== Proteins co-immunoprecipitated with hnRNP U from the cytoplasm of human HCT116 colon cancer cells ==

Cytoplasmic extracts of the human colorectal carcinoma line HCT116 were immunoprecipitated with an antibody against hnRNP U or with a non-specific control IgG. Benzonase was added to digest nucleic acids, so the recovered partners should associate with hnRNP U independently of RNA bridging. hnRNP U is an RNA-binding protein that recognises RNA G-quadruplexes, and in this work it is proposed to sit at the outer mitochondrial membrane, where nuclear-encoded mitochondrial mRNAs are translated.

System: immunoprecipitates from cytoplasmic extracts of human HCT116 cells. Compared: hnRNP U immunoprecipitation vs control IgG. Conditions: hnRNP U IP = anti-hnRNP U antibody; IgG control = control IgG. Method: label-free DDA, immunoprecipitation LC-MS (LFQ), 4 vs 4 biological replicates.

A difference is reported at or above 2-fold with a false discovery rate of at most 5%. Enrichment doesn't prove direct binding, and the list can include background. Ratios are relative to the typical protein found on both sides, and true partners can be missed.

Of 87 proteins compared, 67 were enriched.

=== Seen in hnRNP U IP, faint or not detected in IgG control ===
Gene	Name	Replicates detected
HNRNPU	Heterogeneous nuclear ribonucleoprotein U	4/4
RPLP0/RPLP0P6	Large ribosomal subunit protein uL10	4/4
MRPL12	Large ribosomal subunit protein bL12m	4/4
MRPL39	Large ribosomal subunit protein mL39	4/4
MRPL37	Large ribosomal subunit protein mL37	4/4
SYNCRIP	Heterogeneous nuclear ribonucleoprotein Q	4/4
MRPL49	Large ribosomal subunit protein mL49	4/4
RPS16	Small ribosomal subunit protein uS9	4/4
MRPL13	Large ribosomal subunit protein uL13m	4/4
NCL	Nucleolin	4/4
YBX1	Y-box-binding protein 1	4/4
GADD45GIP1	Large ribosomal subunit protein mL64	4/4
MRPL44	Large ribosomal subunit protein mL44	4/4
MRPL19	Large ribosomal subunit protein bL19m	4/4
RPL30	Large ribosomal subunit protein eL30	4/4
MRPL38	Large ribosomal subunit protein mL38	4/4
RPL7	Large ribosomal subunit protein uL30	4/4
RPS12	Small ribosomal subunit protein eS12	4/4
MRPL43	Large ribosomal subunit protein mL43	4/4
MRPL45	Large ribosomal subunit protein mL45	4/4
MRPL24	Large ribosomal subunit protein uL24m	4/4
RPS3A	Small ribosomal subunit protein eS1	4/4
MRPL4	Large ribosomal subunit protein uL4m	4/4
MRPL58	Large ribosomal subunit protein mL62	4/4
MRPS30	Large ribosomal subunit protein mL65	4/4
MRPL41	Large ribosomal subunit protein mL41	4/4
HNRNPK	Heterogeneous nuclear ribonucleoprotein K	4/4
MRPL15	Large ribosomal subunit protein uL15m	4/4
PRMT1	Protein arginine N-methyltransferase 1	4/4
MRPL47	Large ribosomal subunit protein uL29m	4/4
RPL5	Large ribosomal subunit protein uL18	4/4
MRPL9	Large ribosomal subunit protein bL9m	4/4
MRPL28	Large ribosomal subunit protein bL28m	4/4
MRPL21	Large ribosomal subunit protein bL21m	4/4
MRPL22	Large ribosomal subunit protein uL22m	4/4
MRPL23	Large ribosomal subunit protein uL23m	4/4
RPL35A	Large ribosomal subunit protein eL33	4/4
MRPL18	Large ribosomal subunit protein uL18m	4/4
MRPL1	Large ribosomal subunit protein uL1m	4/4
RPL23A	Large ribosomal subunit protein uL23	4/4
MRPL17	Large ribosomal subunit protein bL17m	4/4
DDX5	Probable ATP-dependent RNA helicase DDX5	4/4
MRPL3	Large ribosomal subunit protein uL3m	4/4
RPS14	Small ribosomal subunit protein uS11	4/4
RPS11	Small ribosomal subunit protein uS17	4/4
RPS17	Small ribosomal subunit protein eS17	4/4
RPS20	Small ribosomal subunit protein uS10	4/4
RPS8	Small ribosomal subunit protein eS8	4/4
MRPS22	Small ribosomal subunit protein mS22	4/4
MRPL53	Large ribosomal subunit protein mL53	4/4
MRPS18A	Large ribosomal subunit protein mL66	4/4
RPS15A	Small ribosomal subunit protein uS8	4/4
MRPL50	Large ribosomal subunit protein mL50	4/4
RPL9	Large ribosomal subunit protein uL6	4/4
HNRNPD	Heterogeneous nuclear ribonucleoprotein D0	4/4
MRPS27	Small ribosomal subunit protein mS27	4/4
MRPS23	Small ribosomal subunit protein mS23	4/4
DAP3	Small ribosomal subunit protein mS29	4/4
RPL17	Large ribosomal subunit protein uL22	4/4
RPS5	Small ribosomal subunit protein uS7	4/4
DHX9	ATP-dependent RNA helicase A	4/4
PTCD3	Small ribosomal subunit protein mS39	4/4
DDX3X/DDX3Y	ATP-dependent RNA helicase DDX3X	4/4
HNRNPAB	Heterogeneous nuclear ribonucleoprotein A/B	4/4
HNRNPA2B1	Heterogeneous nuclear ribonucleoproteins A2/B1	4/4
RPL3	Large ribosomal subunit protein uL3	4/4
RPS15	Small ribosomal subunit protein uS19	4/4

Apart from hnRNP U itself, the proteins enriched over control IgG include many large-subunit proteins of the mitochondrial ribosome (MRPL12, MRPL13, MRPL37, MRPL39, MRPL44, MRPL47, MRPL49, GADD45GIP1/mL64) alongside cytoplasmic ribosomal proteins (RPLP0, RPS16, RPS20). Several other RNA-binding proteins co-purify, among them SYNCRIP, nucleolin, YBX1 and HNRNPAB. Because this is an affinity enrichment, the list reflects co-purification with the bait rather than protein abundance in the cytoplasm.